# PXR1 (Protein PXR1), Saccharomyces cerevisiae [P53335]

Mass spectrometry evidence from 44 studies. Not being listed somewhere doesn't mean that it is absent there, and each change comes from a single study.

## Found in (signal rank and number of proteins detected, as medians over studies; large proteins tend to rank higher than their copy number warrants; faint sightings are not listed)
• cultured cells: rank 2000 of 3800 (32 studies, middle half 1400 to 2300)

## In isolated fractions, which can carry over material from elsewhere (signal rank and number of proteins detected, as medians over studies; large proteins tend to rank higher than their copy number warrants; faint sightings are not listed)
• cultured cells, carbonate-washed membranes: rank 300 of 2900 (1 study)
• cultured cells, ER membranes, Rtn1 immunoisolation: rank 300 of 1600 (1 study)
• cultured cells, chromatin: rank 500 of 4300 (2 studies, 240 to 780)
• cultured cells, 24,000 g pellet: rank 460 of 3400 (1 study)
• cultured cells, 78,000 g pellet: rank 490 of 2800 (1 study)
• cultured cells, 12,000 g pellet: rank 670 of 3600 (1 study)
• cultured cells, ER membranes, Elo3 immunoisolation: rank 520 of 2100 (1 study)
• cultured cells, nucleus: rank 800 of 3400 (2 studies, 770 to 820)
• cultured cells, crude membranes: rank 820 of 3500 (1 study)
• cultured cells, 6,000 g pellet: rank 1200 of 4000 (1 study)

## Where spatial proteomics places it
• nucleus: yeast cells

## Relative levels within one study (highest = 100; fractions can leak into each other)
• fractions of cultured cells: ER membranes, Rtn1 immunoisolation 100, carbonate-washed membranes 59, crude membranes 24, whole 12
• fractions of cultured cells: 24,000 g pellet 100, 78,000 g pellet 81, 12,000 g pellet 74, 6,000 g pellet 46, down to cytosol 5

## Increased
• two-compartment scale-down system with glucose gradients vs single well-mixed chemostat [glucose-limited chemostat cultures of Saccharomyces cerevisiae CEN.PK113-7D]: 1.6-fold (n=18)
• 30 min recovery vs YPE growth, wild type [Saccharomyces cerevisiae cells]: 1.8-fold (n=3)
• 2 h recovery vs YPE growth, wild type [Saccharomyces cerevisiae cells]: 2.2-fold (n=3)

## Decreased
• tunicamycin (4 h) vs untreated [wild-type Saccharomyces cerevisiae cells grown in SCD medium]: 4.1-fold (n=4)
• rpn4 deletion vs wild type, both untreated [wild-type Saccharomyces cerevisiae cells grown in SCD medium]: 1.7-fold (n=4)
• tunicamycin (4 h) vs untreated, in rpn4 deletion cells [wild-type Saccharomyces cerevisiae cells grown in SCD medium]: 2.8-fold (n=4)
• ups1Δ vs wild type [Saccharomyces cerevisiae cells grown in synthetic complete glucose medium]: 1.9-fold (n=4)
• Zeocin vs untreated, in wild-type cells [chromatin fraction of alpha-factor G1-arrested Saccharomyces cerevisiae cells]: 2.3-fold (n=3)
• Hsf1 depletion with Msn2/Msn4 deletion vs control strain, at 42 °C for 30 min [Saccharomyces cerevisiae anchor-away strain cells]: 1.7-fold (n=3)
• desiccated and rehydrated soluble fraction vs total lysate [clarified lysate of Saccharomyces cerevisiae BY4742 cells from log-phase culture]: 3.7-fold (n=3)
• 8 mM DTT (2 h) vs untreated [whole-cell homogenate of Saccharomyces cerevisiae (strain SSY122) cells grown in SCD medium]: 2.4-fold (n=3)
• 2 ug/ml tunicamycin (3 h) vs untreated [whole-cell homogenate of Saccharomyces cerevisiae (strain SSY122) cells grown in SCD medium]: 2.7-fold (n=3)

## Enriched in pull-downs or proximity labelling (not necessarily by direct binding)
• Nhp2-myc pull-down vs control pull-down [anti-myc immunoprecipitates from Saccharomyces cerevisiae cells]: quantified only in Nhp2-myc IP (n=3)
• Prp43-TAP pull-down vs untagged control pull-down [TAP pull-downs from Saccharomyces cerevisiae BY4741 cells grown in YPD]: quantified only in Prp43-TAP (n=4)
• GFP-Mrp17 pull-down vs GFP alone [anti-GFP pull-downs from Saccharomyces cerevisiae cells expressing GFP, induced with galactose for 5 h]: quantified only in GFP-Mrp17 (n=4)

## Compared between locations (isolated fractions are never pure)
• pellet vs supernatant fraction, unstressed [high-speed sedimentation fractions of cross-linked lysate of Saccharomyces cerevisiae cells expressing Myc-tagged Tpk3]: quantified only in pellet unstressed (n=3)
• Elo3-isolated ER membranes vs whole cell lysate [Saccharomyces cerevisiae cells expressing Elo3 bait grown in SCD complete medium]: 3.3-fold higher (n=3)
• Rtn1-isolated ER membranes vs whole cell lysate [Saccharomyces cerevisiae cells expressing Rtn1 bait grown in SCD complete medium]: 4-fold higher (n=3)

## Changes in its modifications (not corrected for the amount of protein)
• S147 phosphorylation (P53335): nitrogen starvation vs exponential growth, wild type [Saccharomyces cerevisiae wild-type cells grown in synthetic dextrose complete medium]: 1.9-fold lower (n=6)
• S159 phosphorylation (P53335): nocodazole mitotic arrest (90 min) vs early S-phase (30 min) after release from G1 [W303 Saccharomyces cerevisiae cells synchronized in G1 with alpha factor and released]: 1.7-fold lower (n=3)
• S159 phosphorylation (P53335): starvation vs exponential growth [Saccharomyces cerevisiae BY4741 cells]: quantified only in Exponential (n=2)
• S230 phosphorylation (P53335): rapamycin for 1 h vs untreated, in npr1 deletion cells [Saccharomyces cerevisiae cells grown in synthetic dextrose complete medium]: 1.9-fold higher (n=3)
• S230 phosphorylation (P53335): 8 days of starvation vs exponential growth, both untreated [Saccharomyces cerevisiae cells grown in SD medium]: 3.8-fold higher (n=3)
• S230 phosphorylation (P53335): nitrogen starvation vs exponential growth, wild type [Saccharomyces cerevisiae wild-type cells grown in synthetic dextrose complete medium]: 3.3-fold lower (n=6)